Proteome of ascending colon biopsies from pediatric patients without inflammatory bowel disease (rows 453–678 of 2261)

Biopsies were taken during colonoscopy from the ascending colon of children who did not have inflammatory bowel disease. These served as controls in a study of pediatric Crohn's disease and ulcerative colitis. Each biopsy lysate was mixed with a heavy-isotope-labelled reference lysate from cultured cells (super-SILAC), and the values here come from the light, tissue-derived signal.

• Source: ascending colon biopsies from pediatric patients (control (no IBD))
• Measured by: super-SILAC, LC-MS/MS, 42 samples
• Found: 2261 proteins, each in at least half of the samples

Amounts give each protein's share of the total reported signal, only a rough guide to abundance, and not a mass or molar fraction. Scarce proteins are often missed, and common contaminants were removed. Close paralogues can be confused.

rank	gene name	protein id	protein	share (%)	detected in
453	SRSF2	Q01130	Serine/arginine-rich splicing factor 2	0.033	42/42
454	IMMT	Q16891	MICOS complex subunit MIC60	0.033	42/42
455	CSRP1	P21291	Cysteine and glycine-rich protein 1	0.033	42/42
456	SRSF6	Q13247	Serine/arginine-rich splicing factor 6	0.033	42/42
457	CSTB	P04080	Cystatin-B	0.032	41/42
458	CYCS	P99999	Cytochrome c	0.032	42/42
459	ERP29	P30040	Endoplasmic reticulum resident protein 29	0.032	42/42
460	CMBL	Q96DG6	Carboxymethylenebutenolidase homolog	0.032	42/42
461	CTNNB1	P35222	Catenin beta-1	0.031	42/42
462	CLC	Q05315	Galectin-10	0.031	40/42
463	CD59	P13987	CD59 glycoprotein	0.031	42/42
464	ESD	P10768	S-formylglutathione hydrolase	0.031	42/42
465	JCHAIN	P01591	Immunoglobulin J chain	0.03	42/42
466	LTA4H	P09960	Leukotriene A-4 hydrolase	0.03	42/42
467	RPL36	Q9Y3U8	Large ribosomal subunit protein eL36	0.03	42/42
468	MYL1/MYL3	P05976	Myosin light chain 1/3, skeletal muscle isoform	0.03	42/42
469	CAPNS1	P04632	Calpain small subunit 1	0.03	42/42
470	AIFM1	O95831	Apoptosis-inducing factor 1, mitochondrial	0.03	42/42
471	SEPTIN11	Q9NVA2	Septin-11	0.03	42/42
472	AHCYL2	Q96HN2	Adenosylhomocysteinase 3	0.03	42/42
473	CNBP	P62633	CCHC-type zinc finger nucleic acid binding protein	0.03	42/42
474	SRP9	P49458	Signal recognition particle 9 kDa protein	0.03	42/42
475	TPM1	Q6ZN40	Tropomyosin 1	0.03	38/42
476	FH	P07954	Fumarate hydratase, mitochondrial	0.03	42/42
477	MZB1	Q8WU39	Marginal zone B- and B1-cell-specific protein	0.03	41/42
478	HNRNPF	P52597	Heterogeneous nuclear ribonucleoprotein F	0.03	42/42
479	ILF3	Q12906	Interleukin enhancer-binding factor 3	0.03	42/42
480	PAPSS2	O95340	Bifunctional 3'-phosphoadenosine 5'-phosphosulfate synthase 2	0.029	42/42
481	ARCN1	P48444	Coatomer subunit delta	0.029	42/42
482	DBNL	Q9UJU6	Drebrin-like protein	0.029	42/42
483	PPP1CA	P62136	Serine/threonine-protein phosphatase PP1-alpha catalytic subunit	0.029	42/42
484	STT3A	P46977	Dolichyl-diphosphooligosaccharide--protein glycosyltransferase subunit STT3A	0.029	42/42
485	PYGB	P11216	Glycogen phosphorylase, brain form	0.029	42/42
486	ERH	P84090	Enhancer of rudimentary homolog	0.029	42/42
487	AK2	P54819	Adenylate kinase 2, mitochondrial	0.029	42/42
488	UBE2N/UBE2NL	P61088	Ubiquitin-conjugating enzyme E2 N	0.029	42/42
489	PSMA5	P28066	Proteasome subunit alpha type-5	0.029	42/42
490	PSMA7	O14818	Proteasome subunit alpha type-7	0.029	42/42
491	DDX3X	O00571	ATP-dependent RNA helicase DDX3X	0.029	42/42
492	DDX39B	Q13838	Spliceosome RNA helicase DDX39B	0.028	42/42
493	RPL27	P61353	Large ribosomal subunit protein eL27	0.028	42/42
494	ATIC	P31939	Bifunctional purine biosynthesis protein ATIC	0.028	42/42
495	HNRNPH3	P31942	Heterogeneous nuclear ribonucleoprotein H3	0.028	42/42
496	TMED10	P49755	Transmembrane emp24 domain-containing protein 10	0.028	42/42
497	NDUFS1	P28331	NADH-ubiquinone oxidoreductase 75 kDa subunit, mitochondrial	0.028	42/42
498	PSMA4	P25789	Proteasome subunit alpha type-4	0.028	42/42
499	FKBP1A	P62942	Peptidyl-prolyl cis-trans isomerase FKBP1A	0.028	42/42
500	IDH3A	P50213	Isocitrate dehydrogenase [NAD] subunit alpha, mitochondrial	0.028	42/42
501	KIF5B	P33176	Kinesin-1 heavy chain	0.028	42/42
502	IGHM	P01871	Immunoglobulin heavy constant mu	0.028	42/42
503	EMILIN1	Q9Y6C2	EMILIN-1	0.028	41/42
504	ANXA7	P20073	Annexin A7	0.028	42/42
505	ORM1	P02763	Alpha-1-acid glycoprotein 1	0.027	40/42
506	GC	D6RF35	Vitamin D-binding protein	0.027	41/42
507	MTHFD1	P11586	C-1-tetrahydrofolate synthase, cytoplasmic	0.027	42/42
508	HSD17B4	P51659	Peroxisomal multifunctional enzyme type 2	0.027	42/42
509	HP1BP3	Q5SSJ5	Heterochromatin protein 1-binding protein 3	0.027	42/42
510	RPL23	P62829	Large ribosomal subunit protein uL14	0.027	42/42
511	CAVIN1	Q6NZI2	Caveolae-associated protein 1	0.027	42/42
512	MARCKS	P29966	Myristoylated alanine-rich C-kinase substrate	0.027	41/42
513	GSS	P48637	Glutathione synthetase	0.027	42/42
514	STMN1	P16949	Stathmin	0.026	42/42
515	MIF	P14174	Macrophage migration inhibitory factor	0.026	42/42
516	GSTO1	P78417	Glutathione S-transferase omega-1	0.026	42/42
517	RPS28	P62857	Small ribosomal subunit protein eS28	0.026	42/42
518	H1-3	P16402	Histone H1.3	0.026	40/42
519	ATP5F1E/ATP5F1EP2	P56381	ATP synthase F(1) complex subunit epsilon, mitochondrial	0.026	36/42
520	PTGES3	Q15185	Prostaglandin E synthase 3	0.026	42/42
521	IGHV3-13	P01766	Immunoglobulin heavy variable 3-13	0.026	42/42
522	TRIM28	Q13263	Transcription intermediary factor 1-beta	0.026	42/42
523	LRRC59	Q96AG4	Leucine-rich repeat-containing protein 59	0.026	42/42
524	FKBP4	Q02790	Peptidyl-prolyl cis-trans isomerase FKBP4	0.026	42/42
525	AP2B1	P63010	AP-2 complex subunit beta	0.026	42/42
526	CLTA	P09496	Clathrin light chain A	0.025	42/42
527	RPL21	P46778	Large ribosomal subunit protein eL21	0.025	42/42
528	TFF3	Q07654	Trefoil factor 3	0.025	36/42
529	ANP32A	P39687	Acidic leucine-rich nuclear phosphoprotein 32 family member A	0.025	42/42
530	ATP5F1D	P30049	ATP synthase F(1) complex subunit delta, mitochondrial	0.025	42/42
531	BSG	P35613	Basigin	0.025	42/42
532	RPL36A	P83881	Large ribosomal subunit protein eL42	0.024	42/42
533	EPRS1	P07814	Bifunctional glutamate/proline--tRNA ligase	0.024	42/42
534	RPS10	P46783	Small ribosomal subunit protein eS10	0.024	42/42
535	FSCN1	Q16658	Fascin	0.024	42/42
536	AOC3	Q16853	Amine oxidase [copper-containing] 3	0.024	39/42
537	CPT1A	P50416	Carnitine O-palmitoyltransferase 1, liver isoform	0.024	42/42
538	UQCRH	P07919	Cytochrome b-c1 complex subunit 6, mitochondrial	0.024	39/42
539	ADH1B	P00325	All-trans-retinol dehydrogenase [NAD(+)] ADH1B	0.024	41/42
540	COPG1	Q9Y678	Coatomer subunit gamma-1	0.024	42/42
541	RAP1B/RAP1BL	P61224	Ras-related protein Rap-1b	0.024	42/42
542	APEX1	P27695	DNA repair nuclease/redox regulator APEX1	0.024	42/42
543	PDHA1	P08559	Pyruvate dehydrogenase E1 component subunit alpha, somatic form, mitochondrial	0.024	42/42
544	RPS15A	P62244	Small ribosomal subunit protein uS8	0.023	41/42
545	PSMB1	P20618	Proteasome subunit beta type-1	0.023	41/42
546	TBCA	O75347	Tubulin-specific chaperone A	0.023	42/42
547	ST13/ST13P5/ST13P4	P50502	Hsc70-interacting protein	0.023	42/42
548	CAND1	Q86VP6	Cullin-associated NEDD8-dissociated protein 1	0.023	42/42
549	POF1B	Q8WVV4	Protein POF1B	0.023	42/42
550	ADH5	P11766	Alcohol dehydrogenase class-3	0.023	42/42
551	UBE2V1	Q13404	Ubiquitin-conjugating enzyme E2 variant 1	0.023	42/42
552	EIF3C/EIF3CL	Q99613	Eukaryotic translation initiation factor 3 subunit C	0.023	42/42
553	DDAH1	O94760	N(G),N(G)-dimethylarginine dimethylaminohydrolase 1	0.023	42/42
554	DDOST	P39656	Dolichyl-diphosphooligosaccharide--protein glycosyltransferase 48 kDa subunit	0.023	42/42
555	H1-10	Q92522	Histone H1.10	0.023	42/42
556	NUMA1	Q14980	Nuclear mitotic apparatus protein 1	0.023	41/42
557	CHCHD3	Q9NX63	MICOS complex subunit MIC19	0.023	41/42
558	COX6B1	P14854	Cytochrome c oxidase subunit 6B1	0.023	42/42
559	ECHS1	P30084	Enoyl-CoA hydratase, mitochondrial	0.022	41/42
560	CES2	O00748	Cocaine esterase	0.022	42/42
561	SEC61B	P60468	Protein transport protein Sec61 subunit beta	0.022	42/42
562	PLS1	Q14651	Plastin-1	0.022	42/42
563	TRA2B	P62995	Transformer-2 protein homolog beta	0.022	42/42
564	ACADS	P16219	Short-chain specific acyl-CoA dehydrogenase, mitochondrial	0.022	42/42
565	SET/SETSIP	Q01105	Protein SET	0.022	42/42
566	TPD52	P55327	Tumor protein D52	0.022	38/42
567	SHMT2	P34897	Serine hydroxymethyltransferase, mitochondrial	0.022	42/42
568	HYOU1	Q9Y4L1	Hypoxia up-regulated protein 1	0.022	42/42
569	SAMHD1	Q9Y3Z3	Deoxynucleoside triphosphate triphosphohydrolase SAMHD1	0.022	42/42
570	PPA1	Q15181	Inorganic pyrophosphatase	0.021	42/42
571	SOD1	P00441	Superoxide dismutase [Cu-Zn]	0.021	41/42
572	GLO1	Q04760	Lactoylglutathione lyase	0.021	42/42
573	TSPAN8	P19075	Tetraspanin-8	0.021	42/42
574	NAMPT	P43490	Nicotinamide phosphoribosyltransferase	0.021	41/42
575	BLVRB	P30043	Flavin reductase (NADPH)	0.021	42/42
576	MT2A	P02795	Metallothionein-2	0.021	35/42
577	ERP44	Q9BS26	Endoplasmic reticulum resident protein 44	0.021	42/42
578	FGB	P02675	Fibrinogen beta chain	0.021	41/42
579	SEC22B	O75396	Vesicle-trafficking protein SEC22b	0.021	42/42
580	AKR1C3	P42330	Aldo-keto reductase family 1 member C3	0.021	42/42
581	SDHB	P21912	Succinate dehydrogenase [ubiquinone] iron-sulfur subunit, mitochondrial	0.021	42/42
582	PLS3	P13797	Plastin-3	0.02	42/42
583	RPN2	P04844	Dolichyl-diphosphooligosaccharide--protein glycosyltransferase subunit 2	0.02	42/42
584	RPS29	P62273	Small ribosomal subunit protein uS14	0.02	42/42
585	SLC25A1	P53007	Tricarboxylate transport protein, mitochondrial	0.02	41/42
586	AARS1	P49588	Alanine--tRNA ligase, cytoplasmic	0.02	42/42
587	MYL9	P24844	Myosin regulatory light polypeptide 9	0.02	42/42
588	UQCRFS1/UQCRFS1P1	P47985	Cytochrome b-c1 complex subunit Rieske, mitochondrial	0.02	39/42
589	CDC37	Q16543	Hsp90 co-chaperone Cdc37	0.02	42/42
590	VARS1	P26640	Valine--tRNA ligase	0.02	42/42
591	DARS1	P14868	Aspartate--tRNA ligase, cytoplasmic	0.02	42/42
592	RTN4	Q9NQC3	Reticulon-4	0.02	42/42
593	PSMA2	P25787	Proteasome subunit alpha type-2	0.019	41/42
594	KHDRBS1	Q07666	KH domain-containing, RNA-binding, signal transduction-associated protein 1	0.019	41/42
595	GNG12	Q9UBI6	Guanine nucleotide-binding protein G(I)/G(S)/G(O) subunit gamma-12	0.019	41/42
596	NASP	P49321	Nuclear autoantigenic sperm protein	0.019	42/42
597	KARS1	Q15046	Lysine--tRNA ligase	0.019	42/42
598	CPA3	P15088	Mast cell carboxypeptidase A	0.019	40/42
599	RANBP1	P43487	Ran-specific GTPase-activating protein	0.019	41/42
600	ARPC3	O15145	Actin-related protein 2/3 complex subunit 3	0.019	41/42
601	TRAP1	Q12931	Heat shock protein 75 kDa, mitochondrial	0.019	41/42
602	TES	Q9UGI8	Testin	0.019	42/42
603	RAB2A	P61019	Ras-related protein Rab-2A	0.019	42/42
604	DECR1	Q16698	2,4-dienoyl-CoA reductase [(3E)-enoyl-CoA-producing], mitochondrial	0.019	42/42
605	SSBP1	Q04837	Single-stranded DNA-binding protein, mitochondrial	0.019	42/42
606	COL14A1	Q05707	Collagen alpha-1(XIV) chain	0.019	41/42
607	PDHB	P11177	Pyruvate dehydrogenase E1 component subunit beta, mitochondrial	0.019	42/42
608	COX7A2	P14406	Cytochrome c oxidase subunit 7A2, mitochondrial	0.019	41/42
609	SLC25A11	Q02978	Mitochondrial 2-oxoglutarate/malate carrier protein	0.019	42/42
610	YBX1	P67809	Y-box-binding protein 1	0.019	41/42
611	ALDH9A1	P49189	4-trimethylaminobutyraldehyde dehydrogenase	0.018	42/42
612	LAMP1	P11279	Lysosome-associated membrane glycoprotein 1	0.018	41/42
613	VPS35	Q96QK1	Vacuolar protein sorting-associated protein 35	0.018	41/42
614	EIF3I	Q13347	Eukaryotic translation initiation factor 3 subunit I	0.018	42/42
615	TMPO	P42166	Lamina-associated polypeptide 2, isoform alpha	0.018	42/42
616	SUB1	P53999	Activated RNA polymerase II transcriptional coactivator p15	0.018	42/42
617	PSMD2	Q13200	26S proteasome non-ATPase regulatory subunit 2	0.018	42/42
618	PSMA1	P25786	Proteasome subunit alpha type-1	0.018	42/42
619	RAB1B	Q9H0U4	Ras-related protein Rab-1B	0.018	42/42
620	B4DLN1	B4DLN1	Mitochondrial dicarboxylate carrier	0.018	42/42
621	ANP32B	Q92688	Acidic leucine-rich nuclear phosphoprotein 32 family member B	0.018	39/42
622	EIF4A3	P38919	Eukaryotic initiation factor 4A-III	0.018	42/42
623	APRT	P07741	Adenine phosphoribosyltransferase	0.018	42/42
624	EIF3L	Q9Y262	Eukaryotic translation initiation factor 3 subunit L	0.018	42/42
625	ACSL5	Q9ULC5	Long-chain-fatty-acid--CoA ligase 5	0.018	42/42
626	TPT1	P13693	Translationally-controlled tumor protein	0.017	42/42
627	SEPTIN2	Q15019	Septin-2	0.017	41/42
628	BANF1	O75531	Barrier-to-autointegration factor	0.017	41/42
629	AKR1B1	P15121	Aldo-keto reductase family 1 member B1	0.017	40/42
630	MPST	P25325	3-mercaptopyruvate sulfurtransferase	0.017	42/42
631	ELAVL1	Q15717	ELAV-like protein 1	0.017	42/42
632	CDK1	P06493	Cyclin-dependent kinase 1	0.017	41/42
633	ACLY	P53396	ATP-citrate synthase	0.017	42/42
634	HDGF	P51858	Hepatoma-derived growth factor	0.017	42/42
635	SRSF7	Q16629	Serine/arginine-rich splicing factor 7	0.017	42/42
636	LGALS9	O00182	Galectin-9	0.017	42/42
637	EPPK1	P58107	Epiplakin	0.017	42/42
638	NPEPPS	P55786	Puromycin-sensitive aminopeptidase	0.017	42/42
639	HMGN2	P05204	Non-histone chromosomal protein HMG-17	0.017	41/42
640	UQCRQ	O14949	Cytochrome b-c1 complex subunit 8	0.017	40/42
641	USO1	O60763	General vesicular transport factor p115	0.017	40/42
642	APOA2	P02652	Apolipoprotein A-II	0.017	38/42
643	SERPINH1	P50454	Serpin H1	0.017	41/42
644	CTSS	P25774	Cathepsin S	0.017	42/42
645	CAV1	Q03135	Caveolin-1	0.017	40/42
646	SULT1A3	P50224	Sulfotransferase 1A3	0.017	42/42
647	RAB5C	P51148	Ras-related protein Rab-5C	0.016	41/42
648	DBI	P07108	Acyl-CoA-binding protein	0.016	42/42
649	PSMC6	P62333	26S proteasome regulatory subunit 10B	0.016	42/42
650	UBA52	P62987	Ubiquitin-ribosomal protein eL40 fusion protein	0.016	34/42
651	HNRNPA0	Q13151	Heterogeneous nuclear ribonucleoprotein A0	0.016	42/42
652	FUCA1	P04066	Tissue alpha-L-fucosidase	0.016	34/42
653	GLOD4	Q9HC38	Glyoxalase domain-containing protein 4	0.016	42/42
654	PSMC2	P35998	26S proteasome regulatory subunit 7	0.016	42/42
655	VAPA	Q9P0L0	Vesicle-associated membrane protein-associated protein A	0.016	41/42
656	OGN	P20774	Mimecan	0.016	41/42
657	ARF4	P18085	ADP-ribosylation factor 4	0.016	41/42
658	NDUFS6	O75380	NADH dehydrogenase [ubiquinone] iron-sulfur protein 6, mitochondrial	0.016	41/42
659	RUVBL2	Q9Y230	RuvB-like 2	0.016	42/42
660	APMAP	Q9HDC9	Adipocyte plasma membrane-associated protein	0.016	42/42
661	SEPTIN9	Q9UHD8	Septin-9	0.016	42/42
662	SYNCRIP	O60506	Heterogeneous nuclear ribonucleoprotein Q	0.016	42/42
663	VDAC3	Q9Y277	Non-selective voltage-gated ion channel VDAC3	0.016	42/42
664	MYO1C	O00159	Unconventional myosin-Ic	0.016	42/42
665	RARS1	P54136	Arginine--tRNA ligase, cytoplasmic	0.016	42/42
666	CHMP4B	Q9H444	Charged multivesicular body protein 4b	0.016	42/42
667	SOD2	P04179	Superoxide dismutase [Mn], mitochondrial	0.016	40/42
668	ECI1	P42126	Enoyl-CoA delta isomerase 1, mitochondrial	0.016	42/42
669	CAPN2	P17655	Calpain-2 catalytic subunit	0.016	42/42
670	LMAN1	P49257	Protein ERGIC-53	0.015	42/42
671	RPL37	P61927	Large ribosomal subunit protein eL37	0.015	39/42
672	SNRPF	P62306	Small nuclear ribonucleoprotein F	0.015	42/42
673	LAMC1	P11047	Laminin subunit gamma-1	0.015	42/42
674	PRDX4	Q13162	Peroxiredoxin-4	0.015	42/42
675	DHX15	O43143	ATP-dependent RNA helicase DHX15	0.015	41/42
676	HNRNPUL2	Q1KMD3	Heterogeneous nuclear ribonucleoprotein U-like protein 2	0.015	42/42
677	RNPEP	Q9H4A4	Aminopeptidase B	0.015	42/42
678	GNB2	P62879	Guanine nucleotide-binding protein G(I)/G(S)/G(T) subunit beta-2	0.015	42/42